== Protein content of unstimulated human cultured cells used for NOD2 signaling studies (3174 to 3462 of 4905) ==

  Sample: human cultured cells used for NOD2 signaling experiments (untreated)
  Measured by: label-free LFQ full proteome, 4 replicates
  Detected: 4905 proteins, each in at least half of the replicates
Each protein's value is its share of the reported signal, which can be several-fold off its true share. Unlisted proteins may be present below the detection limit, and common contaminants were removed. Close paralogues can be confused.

3174. MRPL50 [Q8N5N7] | 17 ppm
3175. RBPJ [Q06330] | 17 ppm
3176. EMB [Q6PCB8] | 17 ppm
3177. PRP4K [Q13523] | 17 ppm
3178. PI4KA [P42356] | 17 ppm
3179. MRPL23 [Q16540] | 17 ppm
3180. ISY1 [Q9ULR0] | 17 ppm
3181. RIOK2 [Q9BVS4] | 17 ppm
3182. SLC35A4 [L0R6Q1] | 17 ppm
3183. GATD1 [Q8NB37] | 17 ppm
3184. VPS37A [Q8NEZ2] | 17 ppm
3185. RUNX1 [Q01196] | 17 ppm
3186. TOX4 [O94842] | 17 ppm
3187. NOTCH1 [P46531] | 17 ppm
3188. CD276 [Q5ZPR3] | 17 ppm
3189. CCNB1 [P14635] | 17 ppm
3190. RRAGC/RRAGD [Q9HB90] | 17 ppm
3191. FOXK1 [P85037] | 17 ppm
3192. DCAF1 [Q9Y4B6] | 17 ppm
3193. KTI12 [Q96EK9] | 17 ppm
3194. TKFC [Q3LXA3] | 17 ppm
3195. DDX10 [Q13206] | 17 ppm
3196. PIN4 [Q9Y237] | 17 ppm
3197. S100A10 [P60903] | 17 ppm
3198. TMEM205 [Q6UW68] | 17 ppm
3199. ZMYM4 [Q5VZL5] | 17 ppm
3200. TMED8 [Q6PL24] | 17 ppm
3201. EED [O75530] | 17 ppm
3202. ADGRL3 [Q9HAR2] | 17 ppm
3203. UHRF2 [Q96PU4] | 17 ppm
3204. CHD8 [Q9HCK8] | 17 ppm
3205. ASPSCR1 [Q9BZE9] | 17 ppm
3206. SCO2 [O43819] | 17 ppm
3207. SASH3 [O75995] | 17 ppm
3208. BAK1 [Q16611] | 17 ppm
3209. AURKB [Q96GD4] | 17 ppm
3210. RNASEL [Q05823] | 17 ppm
3211. NT5C2 [P49902] | 17 ppm
3212. MGMT [P16455] | 17 ppm
3213. NECTIN2 [Q92692] | 17 ppm
3214. SYPL1 [Q16563] | 17 ppm
3215. SNUPN [O95149] | 17 ppm
3216. CRAT [P43155] | 17 ppm
3217. LRBA [P50851] | 17 ppm
3218. STAMBP [O95630] | 17 ppm
3219. SIL1 [Q9H173] | 17 ppm
3220. EVL [Q9UI08] | 17 ppm
3221. MTPAP [Q9NVV4] | 17 ppm
3222. RPRD1A [Q96P16] | 17 ppm
3223. EPB41 [P11171] | 17 ppm
3224. UXS1 [Q8NBZ7] | 17 ppm
3225. PHAX [Q9H814] | 17 ppm
3226. PELO [Q9BRX2] | 17 ppm
3227. ATP6V0A1 [Q93050] | 17 ppm
3228. PAF1 [Q8N7H5] | 17 ppm
3229. COMMD10 [Q9Y6G5] | 17 ppm
3230. CDK4 [P11802] | 17 ppm
3231. DENND10/DENND10P1 [Q8TCE6] | 17 ppm
3232. ASAP1 [Q9ULH1] | 17 ppm
3233. STAT2 [P52630] | 17 ppm
3234. SBNO1 [A3KN83] | 17 ppm
3235. CDK9 [P50750] | 17 ppm
3236. MMAB [Q96EY8] | 17 ppm
3237. GALNT2 [Q10471] | 17 ppm
3238. TMEM33 [P57088] | 17 ppm
3239. TRMT5 [Q32P41] | 17 ppm
3240. COMMD5 [Q9GZQ3] | 17 ppm
3241. ADAP1 [O75689] | 16 ppm
3242. DHX36 [Q9H2U1] | 16 ppm
3243. ASCC2 [Q9H1I8] | 16 ppm
3244. ARHGAP9 [Q9BRR9] | 16 ppm
3245. RNF181 [Q9P0P0] | 16 ppm
3246. COG4 [Q9H9E3] | 16 ppm
3247. SLC25A13 [Q9UJS0] | 16 ppm
3248. SLU7 [O95391] | 16 ppm
3249. WDR44 [Q5JSH3] | 16 ppm
3250. YIPF5 [Q969M3] | 16 ppm
3251. PRC1 [O43663] | 16 ppm
3252. RABGAP1 [Q9Y3P9] | 16 ppm
3253. RINT1 [Q6NUQ1] | 16 ppm
3254. QTRT2 [Q9H974] | 16 ppm
3255. ATP6AP1 [Q15904] | 16 ppm
3256. MED1 [Q15648] | 16 ppm
3257. PPP4R1 [Q8TF05] | 16 ppm
3258. CERS6 [Q6ZMG9] | 16 ppm
3259. KHDC4 [Q7Z7F0] | 16 ppm
3260. FLOT1 [O75955] | 16 ppm
3261. INTS13 [Q9NVM9] | 16 ppm
3262. MFSD10 [Q14728] | 16 ppm
3263. HIRIP3 [Q9BW71] | 16 ppm
3264. HS1BP3 [Q53T59] | 16 ppm
3265. TMEM126A [Q9H061] | 16 ppm
3266. CPNE8 [Q86YQ8] | 16 ppm
3267. TRIP4 [Q15650] | 16 ppm
3268. CTSG [P08311] | 16 ppm
3269. TMEM167A [Q8TBQ9] | 16 ppm
3270. NTPCR [Q9BSD7] | 16 ppm
3271. MARCKSL1 [P49006] | 16 ppm
3272. MED14 [O60244] | 16 ppm
3273. TUBB2B/TUBB2A [Q9BVA1] | 16 ppm
3274. CTNNA1 [P35221] | 16 ppm
3275. RPTOR [Q8N122] | 16 ppm
3276. MRPL27 [Q9P0M9] | 16 ppm
3277. JMJD1C [Q15652] | 16 ppm
3278. CCNT1 [O60563] | 16 ppm
3279. PHF3 [Q92576] | 16 ppm
3280. RNF113A [O15541] | 16 ppm
3281. NSUN5 [Q96P11] | 16 ppm
3282. TMEM165 [Q9HC07] | 16 ppm
3283. EMC8 [O43402] | 16 ppm
3284. C6orf120 [Q7Z4R8] | 16 ppm
3285. PARP10 [Q53GL7] | 16 ppm
3286. ANKS1A [Q92625] | 16 ppm
3287. ITCH [Q96J02] | 16 ppm
3288. TSC22D4 [Q9Y3Q8] | 16 ppm
3289. ZCCHC3 [Q9NUD5] | 16 ppm
3290. SPI1 [P17947] | 16 ppm
3291. CNOT7 [Q9UIV1] | 16 ppm
3292. FAM162A [Q96A26] | 16 ppm
3293. NSUN4 [Q96CB9] | 16 ppm
3294. COQ9 [O75208] | 16 ppm
3295. INTS14 [Q96SY0] | 16 ppm
3296. PITPNA [Q00169] | 16 ppm
3297. PSMG2 [Q969U7] | 16 ppm
3298. STRN4 [Q9NRL3] | 16 ppm
3299. CCDC12 [Q8WUD4] | 16 ppm
3300. EXOC6 [Q8TAG9] | 16 ppm
3301. MRPL41 [Q8IXM3] | 16 ppm
3302. ANAPC5 [Q9UJX4] | 16 ppm
3303. STRIP1 [Q5VSL9] | 16 ppm
3304. HARS2 [P49590] | 15 ppm
3305. POLR1G [O15446] | 15 ppm
3306. TBC1D31 [Q96DN5] | 15 ppm
3307. RABGGTB [P53611] | 15 ppm
3308. TP53RK [Q96S44] | 15 ppm
3309. SSU72 [Q9NP77] | 15 ppm
3310. CELF1 [Q92879] | 15 ppm
3311. DHODH [Q02127] | 15 ppm
3312. SMC6 [Q96SB8] | 15 ppm
3313. KNTC1 [P50748] | 15 ppm
3314. RGS10 [O43665] | 15 ppm
3315. AKAP17A [Q02040] | 15 ppm
3316. PPAN [Q9NQ55] | 15 ppm
3317. SMN1 [Q16637] | 15 ppm
3318. NOP53 [Q9NZM5] | 15 ppm
3319. TFB2M [Q9H5Q4] | 15 ppm
3320. HK1 [P19367] | 15 ppm
3321. ABCB10 [Q9NRK6] | 15 ppm
3322. FDXR [P22570] | 15 ppm
3323. ACOT13 [Q9NPJ3] | 15 ppm
3324. CHLSN [Q9BRJ6] | 15 ppm
3325. MYO1E [Q12965] | 15 ppm
3326. ALG5 [Q9Y673] | 15 ppm
3327. ZFPL1 [O95159] | 15 ppm
3328. INTS9 [Q9NV88] | 15 ppm
3329. SPEN [Q96T58] | 15 ppm
3330. TOLLIP [Q9H0E2] | 15 ppm
3331. KIAA1143 [Q96AT1] | 15 ppm
3332. SMAD2/SMAD3 [Q15796] | 15 ppm
3333. FOXRED1 [Q96CU9] | 15 ppm
3334. RIOK1 [Q9BRS2] | 15 ppm
3335. MRPL10 [Q7Z7H8] | 15 ppm
3336. TRAPPC12 [Q8WVT3] | 15 ppm
3337. ZNF451 [Q9Y4E5] | 15 ppm
3338. CEP131 [Q9UPN4] | 15 ppm
3339. REL [Q04864] | 15 ppm
3340. MRPL32 [Q9BYC8] | 15 ppm
3341. RNF213 [Q63HN8] | 15 ppm
3342. MRPS17 [Q9Y2R5] | 15 ppm
3343. TEX264 [Q9Y6I9] | 15 ppm
3344. RDH13 [Q8NBN7] | 15 ppm
3345. CRTC2 [Q53ET0] | 15 ppm
3346. EML3 [Q32P44] | 15 ppm
3347. DHRS4 [Q9BTZ2] | 15 ppm
3348. PIP4K2C [Q8TBX8] | 15 ppm
3349. NTMT1 [Q9BV86] | 15 ppm
3350. PALM2AKAP2 [Q9Y2D5] | 15 ppm
3351. SFSWAP [Q12872] | 15 ppm
3352. UBL4A [P11441] | 15 ppm
3353. IL18 [Q14116] | 15 ppm
3354. KAT7 [O95251] | 15 ppm
3355. HYI [Q5T013] | 15 ppm
3356. TRPV2 [Q9Y5S1] | 15 ppm
3357. OXR1 [Q8N573] | 15 ppm
3358. CD99L2 [Q8TCZ2] | 15 ppm
3359. CPNE2 [Q96FN4] | 15 ppm
3360. UBE2S [Q16763] | 15 ppm
3361. IER3IP1 [Q9Y5U9] | 15 ppm
3362. MGA [Q8IWI9] | 15 ppm
3363. BCKDHB [P21953] | 15 ppm
3364. TUBGCP4 [Q9UGJ1] | 15 ppm
3365. MRPS14 [O60783] | 15 ppm
3366. PTP4A2/PTP4A1 [Q12974] | 15 ppm
3367. NUDT9 [Q9BW91] | 15 ppm
3368. INSR [P06213] | 15 ppm
3369. RIDA [P52758] | 15 ppm
3370. ACOT11 [Q8WXI4] | 15 ppm
3371. MIER1 [Q8N108] | 15 ppm
3372. URM1 [Q9BTM9] | 15 ppm
3373. COG3 [Q96JB2] | 15 ppm
3374. POLD3 [Q15054] | 15 ppm
3375. GPHN [Q9NQX3] | 14 ppm
3376. RALGAPA1 [Q6GYQ0] | 14 ppm
3377. NGDN [Q8NEJ9] | 14 ppm
3378. SCAF1 [Q9H7N4] | 14 ppm
3379. NDUFB8 [O95169] | 14 ppm
3380. DCTD [P32321] | 14 ppm
3381. RNGTT [O60942] | 14 ppm
3382. DLGAP5 [Q15398] | 14 ppm
3383. SLMAP [Q14BN4] | 14 ppm
3384. HMG20A [Q9NP66] | 14 ppm
3385. SPOUT1 [Q5T280] | 14 ppm
3386. NLRX1 [Q86UT6] | 14 ppm
3387. EMC2 [Q15006] | 14 ppm
3388. POLR2G [P62487] | 14 ppm
3389. NADSYN1 [Q6IA69] | 14 ppm
3390. CFD [P00746] | 14 ppm
3391. ACSF3 [Q4G176] | 14 ppm
3392. GSE1 [Q14687] | 14 ppm
3393. CEP250 [Q9BV73] | 14 ppm
3394. UBE2C [O00762] | 14 ppm
3395. SRGN [P10124] | 14 ppm
3396. MRPS5 [P82675] | 14 ppm
3397. IPO8 [O15397] | 14 ppm
3398. TMPPE [Q6ZT21] | 14 ppm
3399. THUMPD3 [Q9BV44] | 14 ppm
3400. ZFAND1 [Q8TCF1] | 14 ppm
3401. SENP3 [Q9H4L4] | 14 ppm
3402. ARIH1 [Q9Y4X5] | 14 ppm
3403. CFDP1 [Q9UEE9] | 14 ppm
3404. TRIM24 [O15164] | 14 ppm
3405. ERBIN [Q96RT1] | 14 ppm
3406. NFU1 [Q9UMS0] | 14 ppm
3407. ITGAM [P11215] | 14 ppm
3408. NCAM2 [O15394] | 14 ppm
3409. LRRC41 [Q15345] | 14 ppm
3410. THOC7 [Q6I9Y2] | 14 ppm
3411. HDAC4 [P56524] | 14 ppm
3412. CD151 [P48509] | 14 ppm
3413. CDC123 [O75794] | 14 ppm
3414. MRPS35 [P82673] | 14 ppm
3415. ATG9A [Q7Z3C6] | 14 ppm
3416. TXNIP [Q9H3M7] | 14 ppm
3417. CRYZL1 [O95825] | 14 ppm
3418. INIP [Q9NRY2] | 14 ppm
3419. CERT1 [Q9Y5P4] | 14 ppm
3420. ARFIP2 [P53365] | 14 ppm
3421. NDUFA3 [O95167] | 14 ppm
3422. METTL14 [Q9HCE5] | 14 ppm
3423. DUSP12 [Q9UNI6] | 14 ppm
3424. SLC30A1 [Q9Y6M5] | 14 ppm
3425. COQ8A [Q8NI60] | 14 ppm
3426. NDUFAF4 [Q9P032] | 14 ppm
3427. ZMAT2 [Q96NC0] | 14 ppm
3428. GPATCH8 [Q9UKJ3] | 14 ppm
3429. CMTR1 [Q8N1G2] | 14 ppm
3430. CIAO2A [Q9H5X1] | 14 ppm
3431. GNG10/DNAJC25 [P50151] | 14 ppm
3432. EMC7 [Q9NPA0] | 14 ppm
3433. UBE2G2 [P60604] | 14 ppm
3434. CCNA2 [P20248] | 14 ppm
3435. PLS1 [Q14651] | 14 ppm
3436. POLA2 [Q14181] | 14 ppm
3437. HCK [P08631] | 14 ppm
3438. MAPK9 [P45984] | 14 ppm
3439. C11orf98 [E9PRG8] | 14 ppm
3440. PEX16 [Q9Y5Y5] | 14 ppm
3441. TOPBP1 [Q92547] | 14 ppm
3442. HTRA2 [O43464] | 14 ppm
3443. GIPC3 [Q8TF64] | 14 ppm
3444. TPRN [Q4KMQ1] | 14 ppm
3445. TMF1 [P82094] | 14 ppm
3446. MTCH1 [Q9NZJ7] | 14 ppm
3447. HLA-E [P13747] | 14 ppm
3448. AFG2A [Q8NB90] | 14 ppm
3449. LRRC57 [Q8N9N7] | 14 ppm
3450. CMC2 [Q9NRP2] | 14 ppm
3451. EFL1 [Q7Z2Z2] | 14 ppm
3452. TMEM70 [Q9BUB7] | 14 ppm
3453. UNC13D [Q70J99] | 14 ppm
3454. PNPLA2 [Q96AD5] | 14 ppm
3455. MRPL30 [Q8TCC3] | 13 ppm
3456. CNOT11 [Q9UKZ1] | 13 ppm
3457. MXRA7 [P84157] | 13 ppm
3458. HAUS4 [Q9H6D7] | 13 ppm
3459. DHX8 [Q14562] | 13 ppm
3460. INTS7 [Q9NVH2] | 13 ppm
3461. NVL [O15381] | 13 ppm
3462. TNPO2 [O14787] | 13 ppm